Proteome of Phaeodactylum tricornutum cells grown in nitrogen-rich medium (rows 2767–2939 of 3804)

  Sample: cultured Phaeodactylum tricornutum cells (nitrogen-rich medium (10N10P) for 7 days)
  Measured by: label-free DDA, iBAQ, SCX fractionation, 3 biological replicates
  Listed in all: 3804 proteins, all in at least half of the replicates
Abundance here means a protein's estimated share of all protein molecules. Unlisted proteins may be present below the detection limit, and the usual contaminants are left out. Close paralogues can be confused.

{"Rank": 2767, "Gene or accession": "Phatr3_J36006.p1", "Name": "Predicted protein {ECO:0000313", "Share (ppm)": 7.8, "Detected in": "3/3"}
{"Rank": 2768, "Gene or accession": "Phatr3_J36197.p1", "Name": "Predicted protein {ECO:0000313", "Share (ppm)": 7.8, "Detected in": "3/3"}
{"Rank": 2769, "Gene or accession": "Phatr3_J41094.p1", "Name": "Predicted protein {ECO:0000313", "Share (ppm)": 7.8, "Detected in": "3/3"}
{"Rank": 2770, "Gene or accession": "Phatr3_J35460.p1", "Name": "Predicted protein {ECO:0000313", "Share (ppm)": 7.8, "Detected in": "3/3"}
{"Rank": 2771, "Gene or accession": "Phatr3_J47017.p1", "Name": "Predicted protein {ECO:0000313", "Share (ppm)": 7.8, "Detected in": "3/3"}
{"Rank": 2772, "Gene or accession": "SYBD", "Name": "Predicted protein {ECO:0000313", "Share (ppm)": 7.8, "Detected in": "3/3"}
{"Rank": 2773, "Gene or accession": "Phatr3_EG02270.p1", "Name": "Predicted protein {ECO:0000313", "Share (ppm)": 7.8, "Detected in": "3/3"}
{"Rank": 2774, "Gene or accession": "Phatr3_draftJ1534.p1", "Name": "Predicted protein {ECO:0000313", "Share (ppm)": 7.8, "Detected in": "3/3"}
{"Rank": 2775, "Gene or accession": "Phatr3_J47032.p1", "Name": "Predicted protein {ECO:0000313", "Share (ppm)": 7.8, "Detected in": "3/3"}
{"Rank": 2776, "Gene or accession": "Phatr3_J43438.p1", "Name": "Predicted protein {ECO:0000313", "Share (ppm)": 7.7, "Detected in": "3/3"}
{"Rank": 2777, "Gene or accession": "Phatr3_J12533.p1", "Name": "Predicted protein {ECO:0000313", "Share (ppm)": 7.7, "Detected in": "3/3"}
{"Rank": 2778, "Gene or accession": "Phatr3_J23444.p1", "Name": "Predicted protein {ECO:0000313", "Share (ppm)": 7.7, "Detected in": "3/3"}
{"Rank": 2779, "Gene or accession": "Phatr3_J13053.p1", "Name": "", "Share (ppm)": 7.7, "Detected in": "3/3"}
{"Rank": 2780, "Gene or accession": "Phatr3_EG02470.p1", "Name": "Predicted protein {ECO:0000313", "Share (ppm)": 7.7, "Detected in": "2/3"}
{"Rank": 2781, "Gene or accession": "YP_005090341.1", "Name": "rps12 gene product (mitochondrion)", "Share (ppm)": 7.7, "Detected in": "3/3"}
{"Rank": 2782, "Gene or accession": "Phatr3_J45174.p1", "Name": "Predicted protein {ECO:0000313", "Share (ppm)": 7.7, "Detected in": "3/3"}
{"Rank": 2783, "Gene or accession": "Phatr3_J14143.p1", "Name": "Predicted protein {ECO:0000313", "Share (ppm)": 7.7, "Detected in": "3/3"}
{"Rank": 2784, "Gene or accession": "Phatr3_J42975.p1", "Name": "Predicted protein {ECO:0000313", "Share (ppm)": 7.7, "Detected in": "3/3"}
{"Rank": 2785, "Gene or accession": "Phatr3_EG02312.p1", "Name": "Predicted protein {ECO:0000313", "Share (ppm)": 7.7, "Detected in": "3/3"}
{"Rank": 2786, "Gene or accession": "Phatr3_J10896.p1", "Name": "Predicted protein {ECO:0000313", "Share (ppm)": 7.7, "Detected in": "3/3"}
{"Rank": 2787, "Gene or accession": "Phatr3_J16168.p1", "Name": "Predicted protein {ECO:0000313", "Share (ppm)": 7.7, "Detected in": "3/3"}
{"Rank": 2788, "Gene or accession": "TMT", "Name": "Tocopherol o-methyltransferase {ECO:0000313", "Share (ppm)": 7.7, "Detected in": "3/3"}
{"Rank": 2789, "Gene or accession": "Phatr3_J44887.p1", "Name": "Predicted protein {ECO:0000313", "Share (ppm)": 7.7, "Detected in": "3/3"}
{"Rank": 2790, "Gene or accession": "Phatr3_J48361.p1", "Name": "Predicted protein {ECO:0000313", "Share (ppm)": 7.7, "Detected in": "2/3"}
{"Rank": 2791, "Gene or accession": "Phatr3_draftJ1693.p1", "Name": "Predicted protein {ECO:0000313", "Share (ppm)": 7.6, "Detected in": "3/3"}
{"Rank": 2792, "Gene or accession": "Phatr3_J44387.p1", "Name": "", "Share (ppm)": 7.6, "Detected in": "3/3"}
{"Rank": 2793, "Gene or accession": "Phatr3_J42606.p1", "Name": "Predicted protein {ECO:0000313", "Share (ppm)": 7.6, "Detected in": "2/3"}
{"Rank": 2794, "Gene or accession": "Phatr3_J9017.p1", "Name": "Predicted protein {ECO:0000313", "Share (ppm)": 7.6, "Detected in": "3/3"}
{"Rank": 2795, "Gene or accession": "Phatr3_J43479.p1", "Name": "Predicted protein {ECO:0000313", "Share (ppm)": 7.6, "Detected in": "2/3"}
{"Rank": 2796, "Gene or accession": "Phatr3_J22554.p1", "Name": "Mannosyltransferase {ECO:0000313", "Share (ppm)": 7.6, "Detected in": "2/3"}
{"Rank": 2797, "Gene or accession": "Phatr3_J45697.p1", "Name": "Predicted protein {ECO:0000313", "Share (ppm)": 7.6, "Detected in": "3/3"}
{"Rank": 2798, "Gene or accession": "Phatr3_J46068.p1", "Name": "Predicted protein {ECO:0000313", "Share (ppm)": 7.6, "Detected in": "3/3"}
{"Rank": 2799, "Gene or accession": "Phatr3_J47341.p1", "Name": "Predicted protein {ECO:0000313", "Share (ppm)": 7.6, "Detected in": "3/3"}
{"Rank": 2800, "Gene or accession": "Phatr3_J42762.p1", "Name": "Predicted protein {ECO:0000313", "Share (ppm)": 7.6, "Detected in": "3/3"}
{"Rank": 2801, "Gene or accession": "Phatr3_J50273.p1", "Name": "Predicted protein {ECO:0000313", "Share (ppm)": 7.6, "Detected in": "2/3"}
{"Rank": 2802, "Gene or accession": "HAD1", "Name": "3-hydroxyacyl-coenzyme A dehydrogenase {ECO:0000313", "Share (ppm)": 7.6, "Detected in": "3/3"}
{"Rank": 2803, "Gene or accession": "Phatr3_J47249.p1", "Name": "Predicted protein {ECO:0000313", "Share (ppm)": 7.6, "Detected in": "3/3"}
{"Rank": 2804, "Gene or accession": "Phatr3_J14646.p1", "Name": "Predicted protein {ECO:0000313", "Share (ppm)": 7.5, "Detected in": "2/3"}
{"Rank": 2805, "Gene or accession": "Phatr3_J39711.p1", "Name": "Predicted protein {ECO:0000313", "Share (ppm)": 7.5, "Detected in": "3/3"}
{"Rank": 2806, "Gene or accession": "Phatr3_J44535.p1", "Name": "Predicted protein {ECO:0000313", "Share (ppm)": 7.5, "Detected in": "2/3"}
{"Rank": 2807, "Gene or accession": "Phatr3_J13417.p1", "Name": "Predicted protein {ECO:0000313", "Share (ppm)": 7.5, "Detected in": "3/3"}
{"Rank": 2808, "Gene or accession": "Phatr3_J28684.p1", "Name": "", "Share (ppm)": 7.5, "Detected in": "3/3"}
{"Rank": 2809, "Gene or accession": "Phatr3_J37372.p1", "Name": "Predicted protein {ECO:0000313", "Share (ppm)": 7.5, "Detected in": "3/3"}
{"Rank": 2810, "Gene or accession": "Phatr3_J20608.p1", "Name": "Predicted protein {ECO:0000313", "Share (ppm)": 7.5, "Detected in": "3/3"}
{"Rank": 2811, "Gene or accession": "Phatr3_J54528.p1", "Name": "Enoyl-coa hydratase {ECO:0000313", "Share (ppm)": 7.5, "Detected in": "3/3"}
{"Rank": 2812, "Gene or accession": "Phatr3_J48427.p1", "Name": "Predicted protein {ECO:0000313", "Share (ppm)": 7.5, "Detected in": "3/3"}
{"Rank": 2813, "Gene or accession": "Phatr3_J45509.p1", "Name": "Predicted protein {ECO:0000313", "Share (ppm)": 7.5, "Detected in": "3/3"}
{"Rank": 2814, "Gene or accession": "Phatr3_J8917.p1", "Name": "Predicted protein {ECO:0000313", "Share (ppm)": 7.5, "Detected in": "3/3"}
{"Rank": 2815, "Gene or accession": "Phatr3_J43745.p1", "Name": "Predicted protein {ECO:0000313", "Share (ppm)": 7.4, "Detected in": "3/3"}
{"Rank": 2816, "Gene or accession": "Phatr3_J14626.p1", "Name": "Predicted protein {ECO:0000313", "Share (ppm)": 7.4, "Detected in": "3/3"}
{"Rank": 2817, "Gene or accession": "Phatr3_J44390.p1", "Name": "Predicted protein {ECO:0000313", "Share (ppm)": 7.4, "Detected in": "2/3"}
{"Rank": 2818, "Gene or accession": "Phatr3_EG00472.p1", "Name": "", "Share (ppm)": 7.4, "Detected in": "3/3"}
{"Rank": 2819, "Gene or accession": "SQD2", "Name": "Glycosyl transferase, group 1 {ECO:0000313", "Share (ppm)": 7.3, "Detected in": "2/3"}
{"Rank": 2820, "Gene or accession": "Phatr3_J33502.p1", "Name": "Predicted protein {ECO:0000313", "Share (ppm)": 7.3, "Detected in": "3/3"}
{"Rank": 2821, "Gene or accession": "Phatr3_J37588.p1", "Name": "Predicted protein {ECO:0000313", "Share (ppm)": 7.3, "Detected in": "3/3"}
{"Rank": 2822, "Gene or accession": "Phatr3_J10054.p1", "Name": "Predicted protein {ECO:0000313", "Share (ppm)": 7.3, "Detected in": "2/3"}
{"Rank": 2823, "Gene or accession": "Phatr3_J13261.p1", "Name": "Predicted protein {ECO:0000313", "Share (ppm)": 7.2, "Detected in": "3/3"}
{"Rank": 2824, "Gene or accession": "Phatr3_J43373.p1", "Name": "Predicted protein {ECO:0000313", "Share (ppm)": 7.2, "Detected in": "3/3"}
{"Rank": 2825, "Gene or accession": "Phatr3_J54169.p1", "Name": "Alpha glucosidase II {ECO:0000313", "Share (ppm)": 7.2, "Detected in": "3/3"}
{"Rank": 2826, "Gene or accession": "Phatr3_J45385.p1", "Name": "Predicted protein {ECO:0000313", "Share (ppm)": 7.2, "Detected in": "3/3"}
{"Rank": 2827, "Gene or accession": "Phatr3_EG02578.p1", "Name": "Predicted protein {ECO:0000313", "Share (ppm)": 7.2, "Detected in": "3/3"}
{"Rank": 2828, "Gene or accession": "RPN12", "Name": "Regulatory proteasome non-atpase subunit 12 {ECO:0000313", "Share (ppm)": 7.2, "Detected in": "3/3"}
{"Rank": 2829, "Gene or accession": "Phatr3_J8445.p1", "Name": "Predicted protein {ECO:0000313", "Share (ppm)": 7.2, "Detected in": "3/3"}
{"Rank": 2830, "Gene or accession": "Phatr3_J47647.p1", "Name": "", "Share (ppm)": 7.1, "Detected in": "3/3"}
{"Rank": 2831, "Gene or accession": "Phatr3_J52260.p1", "Name": "", "Share (ppm)": 7.1, "Detected in": "3/3"}
{"Rank": 2832, "Gene or accession": "Phatr3_J16599.p1", "Name": "Nicotinate-nucleotide pyrophosphorylase", "Share (ppm)": 7.1, "Detected in": "3/3"}
{"Rank": 2833, "Gene or accession": "Phatr3_J43136.p1", "Name": "Predicted protein {ECO:0000313", "Share (ppm)": 7.1, "Detected in": "3/3"}
{"Rank": 2834, "Gene or accession": "Phatr3_J25974.p1", "Name": "Predicted protein {ECO:0000313", "Share (ppm)": 7.1, "Detected in": "2/3"}
{"Rank": 2835, "Gene or accession": "CAM1", "Name": "Calmoduline {ECO:0000313", "Share (ppm)": 7.1, "Detected in": "3/3"}
{"Rank": 2836, "Gene or accession": "PSP", "Name": "Phosphoserine phosphatase {ECO:0000313", "Share (ppm)": 7.1, "Detected in": "3/3"}
{"Rank": 2837, "Gene or accession": "Phatr3_J35971.p1", "Name": "Predicted protein {ECO:0000313", "Share (ppm)": 7.1, "Detected in": "2/3"}
{"Rank": 2838, "Gene or accession": "Phatr3_J49177.p1", "Name": "Predicted protein {ECO:0000313", "Share (ppm)": 7.1, "Detected in": "3/3"}
{"Rank": 2839, "Gene or accession": "Phatr3_J30282.p1", "Name": "Predicted protein {ECO:0000313", "Share (ppm)": 7, "Detected in": "3/3"}
{"Rank": 2840, "Gene or accession": "Phatr3_J43038.p1", "Name": "Predicted protein {ECO:0000313", "Share (ppm)": 7, "Detected in": "3/3"}
{"Rank": 2841, "Gene or accession": "Phatr3_J44584.p1", "Name": "Predicted protein {ECO:0000313", "Share (ppm)": 7, "Detected in": "2/3"}
{"Rank": 2842, "Gene or accession": "Phatr3_J13107.p1", "Name": "Predicted protein {ECO:0000313", "Share (ppm)": 7, "Detected in": "3/3"}
{"Rank": 2843, "Gene or accession": "Phatr3_draftJ295.p1", "Name": "Predicted protein {ECO:0000313", "Share (ppm)": 7, "Detected in": "2/3"}
{"Rank": 2844, "Gene or accession": "Phatr3_J43685.p1", "Name": "Predicted protein {ECO:0000313", "Share (ppm)": 7, "Detected in": "2/3"}
{"Rank": 2845, "Gene or accession": "Phatr3_J46382.p1", "Name": "Predicted protein {ECO:0000313", "Share (ppm)": 7, "Detected in": "3/3"}
{"Rank": 2846, "Gene or accession": "Phatr3_J12887.p1", "Name": "Predicted protein {ECO:0000313", "Share (ppm)": 6.9, "Detected in": "3/3"}
{"Rank": 2847, "Gene or accession": "Phatr3_J40200.p1", "Name": "Predicted protein {ECO:0000313", "Share (ppm)": 6.9, "Detected in": "3/3"}
{"Rank": 2848, "Gene or accession": "Phatr3_J46302.p1", "Name": "Predicted protein {ECO:0000313", "Share (ppm)": 6.9, "Detected in": "3/3"}
{"Rank": 2849, "Gene or accession": "Phatr3_J43779.p1", "Name": "Predicted protein {ECO:0000313", "Share (ppm)": 6.9, "Detected in": "3/3"}
{"Rank": 2850, "Gene or accession": "Phatr3_J12894.p1", "Name": "", "Share (ppm)": 6.9, "Detected in": "3/3"}
{"Rank": 2851, "Gene or accession": "Phatr3_J49417.p1", "Name": "Predicted protein {ECO:0000313", "Share (ppm)": 6.9, "Detected in": "3/3"}
{"Rank": 2852, "Gene or accession": "Phatr3_J38930.p1", "Name": "Predicted protein {ECO:0000313", "Share (ppm)": 6.9, "Detected in": "3/3"}
{"Rank": 2853, "Gene or accession": "Phatr3_J41659.p1", "Name": "Predicted protein {ECO:0000313", "Share (ppm)": 6.9, "Detected in": "3/3"}
{"Rank": 2854, "Gene or accession": "Phatr3_J44609.p1", "Name": "Predicted protein {ECO:0000313", "Share (ppm)": 6.9, "Detected in": "3/3"}
{"Rank": 2855, "Gene or accession": "Phatr3_J11368.p1", "Name": "", "Share (ppm)": 6.8, "Detected in": "3/3"}
{"Rank": 2856, "Gene or accession": "Phatr3_J46737.p1", "Name": "", "Share (ppm)": 6.8, "Detected in": "3/3"}
{"Rank": 2857, "Gene or accession": "Phatr3_J33555.p1", "Name": "Predicted protein {ECO:0000313", "Share (ppm)": 6.8, "Detected in": "3/3"}
{"Rank": 2858, "Gene or accession": "Phatr3_J31665.p1", "Name": "Predicted protein {ECO:0000313", "Share (ppm)": 6.8, "Detected in": "2/3"}
{"Rank": 2859, "Gene or accession": "Phatr3_J44592.p1", "Name": "Predicted protein {ECO:0000313", "Share (ppm)": 6.8, "Detected in": "3/3"}
{"Rank": 2860, "Gene or accession": "Phatr3_J39236.p1", "Name": "Predicted protein {ECO:0000313", "Share (ppm)": 6.8, "Detected in": "2/3"}
{"Rank": 2861, "Gene or accession": "Phatr3_J55013.p1", "Name": "N-methyl transferase {ECO:0000313", "Share (ppm)": 6.8, "Detected in": "2/3"}
{"Rank": 2862, "Gene or accession": "Phatr3_EG02351.p1", "Name": "Alpha subunit of glucosidase {ECO:0000313", "Share (ppm)": 6.7, "Detected in": "3/3"}
{"Rank": 2863, "Gene or accession": "Phatr3_J49502.p1", "Name": "Predicted protein {ECO:0000313", "Share (ppm)": 6.7, "Detected in": "3/3"}
{"Rank": 2864, "Gene or accession": "Phatr3_J9033.p1", "Name": "Predicted protein {ECO:0000313", "Share (ppm)": 6.7, "Detected in": "2/3"}
{"Rank": 2865, "Gene or accession": "Phatr3_J51120.p1", "Name": "Predicted protein {ECO:0000313", "Share (ppm)": 6.7, "Detected in": "3/3"}
{"Rank": 2866, "Gene or accession": "Phatr3_J43311.p1", "Name": "Predicted protein {ECO:0000313", "Share (ppm)": 6.7, "Detected in": "3/3"}
{"Rank": 2867, "Gene or accession": "Phatr3_J32218.p1", "Name": "Predicted protein {ECO:0000313", "Share (ppm)": 6.7, "Detected in": "3/3"}
{"Rank": 2868, "Gene or accession": "NTT3", "Name": "Nucleotide transporter 3 {ECO:0000313", "Share (ppm)": 6.7, "Detected in": "3/3"}
{"Rank": 2869, "Gene or accession": "Phatr3_J36095.p1", "Name": "Predicted protein {ECO:0000313", "Share (ppm)": 6.6, "Detected in": "3/3"}
{"Rank": 2870, "Gene or accession": "CRTISO1", "Name": "Carotenoid isomerase {ECO:0000313", "Share (ppm)": 6.6, "Detected in": "3/3"}
{"Rank": 2871, "Gene or accession": "Phatr3_J9444.p1", "Name": "Predicted protein {ECO:0000313", "Share (ppm)": 6.6, "Detected in": "2/3"}
{"Rank": 2872, "Gene or accession": "Phatr3_J10779.p1", "Name": "Predicted protein {ECO:0000313", "Share (ppm)": 6.6, "Detected in": "3/3"}
{"Rank": 2873, "Gene or accession": "Phatr3_J47612.p1", "Name": "Predicted protein {ECO:0000313", "Share (ppm)": 6.5, "Detected in": "3/3"}
{"Rank": 2874, "Gene or accession": "Phatr3_EG02253.p1", "Name": "Predicted protein {ECO:0000313", "Share (ppm)": 6.5, "Detected in": "3/3"}
{"Rank": 2875, "Gene or accession": "HUFD1", "Name": "Predicted protein {ECO:0000313", "Share (ppm)": 6.5, "Detected in": "3/3"}
{"Rank": 2876, "Gene or accession": "Phatr3_J48166.p1", "Name": "Predicted protein {ECO:0000313", "Share (ppm)": 6.5, "Detected in": "3/3"}
{"Rank": 2877, "Gene or accession": "Phatr3_EG02542.p1", "Name": "", "Share (ppm)": 6.5, "Detected in": "3/3"}
{"Rank": 2878, "Gene or accession": "Phatr3_J45809.p1", "Name": "Predicted protein {ECO:0000313", "Share (ppm)": 6.5, "Detected in": "3/3"}
{"Rank": 2879, "Gene or accession": "Phatr3_J47759.p1", "Name": "Predicted protein {ECO:0000313", "Share (ppm)": 6.5, "Detected in": "3/3"}
{"Rank": 2880, "Gene or accession": "Phatr3_EG01219.p1", "Name": "", "Share (ppm)": 6.5, "Detected in": "3/3"}
{"Rank": 2881, "Gene or accession": "Phatr3_J44632.p1", "Name": "Predicted protein {ECO:0000313", "Share (ppm)": 6.5, "Detected in": "3/3"}
{"Rank": 2882, "Gene or accession": "Phatr3_J45967.p1", "Name": "Predicted protein {ECO:0000313", "Share (ppm)": 6.5, "Detected in": "2/3"}
{"Rank": 2883, "Gene or accession": "Phatr3_J18481.p1", "Name": "", "Share (ppm)": 6.5, "Detected in": "3/3"}
{"Rank": 2884, "Gene or accession": "Phatr3_J46608.p1", "Name": "Predicted protein {ECO:0000313", "Share (ppm)": 6.5, "Detected in": "3/3"}
{"Rank": 2885, "Gene or accession": "Phatr3_EG01814.p1", "Name": "", "Share (ppm)": 6.5, "Detected in": "3/3"}
{"Rank": 2886, "Gene or accession": "Phatr3_J49415.p1", "Name": "Predicted protein {ECO:0000313", "Share (ppm)": 6.5, "Detected in": "3/3"}
{"Rank": 2887, "Gene or accession": "Phatr3_J21296.p1", "Name": "Biotin synthase {ECO:0000313", "Share (ppm)": 6.5, "Detected in": "3/3"}
{"Rank": 2888, "Gene or accession": "Phatr3_J49932.p1", "Name": "Predicted protein {ECO:0000313", "Share (ppm)": 6.5, "Detected in": "3/3"}
{"Rank": 2889, "Gene or accession": "Phatr3_J28482.p1", "Name": "Predicted protein {ECO:0000313", "Share (ppm)": 6.4, "Detected in": "3/3"}
{"Rank": 2890, "Gene or accession": "Phatr3_J54164.p1", "Name": "Bacterial type voltage activated sodium channel {ECO:0000313", "Share (ppm)": 6.4, "Detected in": "2/3"}
{"Rank": 2891, "Gene or accession": "Phatr3_J38294.p1", "Name": "Predicted protein {ECO:0000313", "Share (ppm)": 6.4, "Detected in": "3/3"}
{"Rank": 2892, "Gene or accession": "Phatr3_J48896.p1", "Name": "Predicted protein {ECO:0000313", "Share (ppm)": 6.4, "Detected in": "3/3"}
{"Rank": 2893, "Gene or accession": "Phatr3_J2936.p1", "Name": "", "Share (ppm)": 6.4, "Detected in": "3/3"}
{"Rank": 2894, "Gene or accession": "Phatr3_J9200.p1", "Name": "Predicted protein {ECO:0000313", "Share (ppm)": 6.4, "Detected in": "3/3"}
{"Rank": 2895, "Gene or accession": "Phatr3_J49610.p1", "Name": "Exo-1,3-beta-glucosidase {ECO:0000313", "Share (ppm)": 6.4, "Detected in": "2/3"}
{"Rank": 2896, "Gene or accession": "Phatr3_J12981.p1", "Name": "Predicted protein {ECO:0000313", "Share (ppm)": 6.4, "Detected in": "3/3"}
{"Rank": 2897, "Gene or accession": "DGAT2D", "Name": "Predicted protein {ECO:0000313", "Share (ppm)": 6.4, "Detected in": "2/3"}
{"Rank": 2898, "Gene or accession": "Phatr3_J46643.p1", "Name": "Predicted protein {ECO:0000313", "Share (ppm)": 6.4, "Detected in": "3/3"}
{"Rank": 2899, "Gene or accession": "Phatr3_J3211.p1", "Name": "Predicted protein {ECO:0000313", "Share (ppm)": 6.4, "Detected in": "3/3"}
{"Rank": 2900, "Gene or accession": "Phatr3_J26952.p1", "Name": "Ferrochelatase {ECO:0000256", "Share (ppm)": 6.4, "Detected in": "3/3"}
{"Rank": 2901, "Gene or accession": "Phatr3_J50052.p1", "Name": "Predicted protein {ECO:0000313", "Share (ppm)": 6.3, "Detected in": "3/3"}
{"Rank": 2902, "Gene or accession": "Phatr3_J34566.p1", "Name": "Predicted protein {ECO:0000313", "Share (ppm)": 6.3, "Detected in": "2/3"}
{"Rank": 2903, "Gene or accession": "Phatr3_J46664.p1", "Name": "Predicted protein {ECO:0000313", "Share (ppm)": 6.3, "Detected in": "3/3"}
{"Rank": 2904, "Gene or accession": "Phatr3_J48191.p1", "Name": "Predicted protein {ECO:0000313", "Share (ppm)": 6.3, "Detected in": "2/3"}
{"Rank": 2905, "Gene or accession": "Phatr3_J6457.p1", "Name": "Predicted protein {ECO:0000313", "Share (ppm)": 6.3, "Detected in": "3/3"}
{"Rank": 2906, "Gene or accession": "Phatr3_J1745.p1", "Name": "Predicted protein {ECO:0000313", "Share (ppm)": 6.3, "Detected in": "3/3"}
{"Rank": 2907, "Gene or accession": "Phatr3_J47721.p1", "Name": "Predicted protein {ECO:0000313", "Share (ppm)": 6.3, "Detected in": "3/3"}
{"Rank": 2908, "Gene or accession": "Phatr3_J6807.p1", "Name": "Predicted protein {ECO:0000313", "Share (ppm)": 6.3, "Detected in": "3/3"}
{"Rank": 2909, "Gene or accession": "Phatr3_J39993.p1", "Name": "Predicted protein {ECO:0000313", "Share (ppm)": 6.3, "Detected in": "3/3"}
{"Rank": 2910, "Gene or accession": "Phatr3_J46483.p1", "Name": "Predicted protein {ECO:0000313", "Share (ppm)": 6.3, "Detected in": "3/3"}
{"Rank": 2911, "Gene or accession": "Phatr3_EG02358.p1", "Name": "Predicted protein {ECO:0000313", "Share (ppm)": 6.2, "Detected in": "2/3"}
{"Rank": 2912, "Gene or accession": "Phatr3_J48196.p1", "Name": "Predicted protein {ECO:0000313", "Share (ppm)": 6.2, "Detected in": "2/3"}
{"Rank": 2913, "Gene or accession": "Phatr3_J49368.p1", "Name": "Predicted protein {ECO:0000313", "Share (ppm)": 6.2, "Detected in": "3/3"}
{"Rank": 2914, "Gene or accession": "Phatr3_J44172.p1", "Name": "Predicted protein {ECO:0000313", "Share (ppm)": 6.2, "Detected in": "3/3"}
{"Rank": 2915, "Gene or accession": "Phatr3_J49495.p1", "Name": "Predicted protein {ECO:0000313", "Share (ppm)": 6.2, "Detected in": "3/3"}
{"Rank": 2916, "Gene or accession": "Phatr3_J40453.p1", "Name": "Predicted protein {ECO:0000313", "Share (ppm)": 6.2, "Detected in": "3/3"}
{"Rank": 2917, "Gene or accession": "Phatr3_draftJ1431.p1", "Name": "Predicted protein {ECO:0000313", "Share (ppm)": 6.2, "Detected in": "3/3"}
{"Rank": 2918, "Gene or accession": "Phatr3_J47226.p1", "Name": "Predicted protein {ECO:0000313", "Share (ppm)": 6.2, "Detected in": "3/3"}
{"Rank": 2919, "Gene or accession": "Phatr3_J50530.p1", "Name": "Predicted protein {ECO:0000313", "Share (ppm)": 6.2, "Detected in": "2/3"}
{"Rank": 2920, "Gene or accession": "Phatr3_J49153.p1", "Name": "Predicted protein {ECO:0000313", "Share (ppm)": 6.2, "Detected in": "2/3"}
{"Rank": 2921, "Gene or accession": "Phatr3_J45587.p1", "Name": "Predicted protein {ECO:0000313", "Share (ppm)": 6.1, "Detected in": "3/3"}
{"Rank": 2922, "Gene or accession": "Phatr3_J44153.p1", "Name": "Predicted protein {ECO:0000313", "Share (ppm)": 6.1, "Detected in": "3/3"}
{"Rank": 2923, "Gene or accession": "Phatr3_J23723.p1", "Name": "Predicted protein {ECO:0000313", "Share (ppm)": 6.1, "Detected in": "3/3"}
{"Rank": 2924, "Gene or accession": "Phatr3_J43271.p1", "Name": "Predicted protein {ECO:0000313", "Share (ppm)": 6.1, "Detected in": "3/3"}
{"Rank": 2925, "Gene or accession": "Phatr3_J34908.p1", "Name": "Predicted protein {ECO:0000313", "Share (ppm)": 6.1, "Detected in": "3/3"}
{"Rank": 2926, "Gene or accession": "Phatr3_J7426.p1", "Name": "Predicted protein {ECO:0000313", "Share (ppm)": 6.1, "Detected in": "3/3"}
{"Rank": 2927, "Gene or accession": "Phatr3_J48704.p1", "Name": "Predicted protein {ECO:0000313", "Share (ppm)": 6.1, "Detected in": "3/3"}
{"Rank": 2928, "Gene or accession": "Phatr3_J32733.p1", "Name": "Predicted protein {ECO:0000313", "Share (ppm)": 6.1, "Detected in": "3/3"}
{"Rank": 2929, "Gene or accession": "Phatr3_J44005.p1", "Name": "", "Share (ppm)": 6.1, "Detected in": "3/3"}
{"Rank": 2930, "Gene or accession": "UNC84/SAD1", "Name": "Sad1 and UNC84 domain containing {ECO:0000313", "Share (ppm)": 6.1, "Detected in": "3/3"}
{"Rank": 2931, "Gene or accession": "Phatr3_J44122.p1", "Name": "Predicted protein {ECO:0000313", "Share (ppm)": 6.1, "Detected in": "3/3"}
{"Rank": 2932, "Gene or accession": "Phatr3_draftJ1770.p1", "Name": "Predicted protein {ECO:0000313", "Share (ppm)": 6, "Detected in": "3/3"}
{"Rank": 2933, "Gene or accession": "Phatr3_J18194.p1", "Name": "Predicted protein {ECO:0000313", "Share (ppm)": 6, "Detected in": "3/3"}
{"Rank": 2934, "Gene or accession": "Phatr3_J10670.p1", "Name": "Predicted protein {ECO:0000313", "Share (ppm)": 6, "Detected in": "2/3"}
{"Rank": 2935, "Gene or accession": "Phatr3_J11337.p1", "Name": "", "Share (ppm)": 6, "Detected in": "3/3"}
{"Rank": 2936, "Gene or accession": "Phatr3_J29958.p1", "Name": "Predicted protein {ECO:0000313", "Share (ppm)": 6, "Detected in": "3/3"}
{"Rank": 2937, "Gene or accession": "Phatr3_J28937.p1", "Name": "Anthranilate phosphoribosyltransferase {ECO:0000313", "Share (ppm)": 6, "Detected in": "3/3"}
{"Rank": 2938, "Gene or accession": "Phatr3_J8521.p1", "Name": "Predicted protein {ECO:0000313", "Share (ppm)": 6, "Detected in": "3/3"}
{"Rank": 2939, "Gene or accession": "Phatr3_EG01204.p1", "Name": "", "Share (ppm)": 6, "Detected in": "3/3"}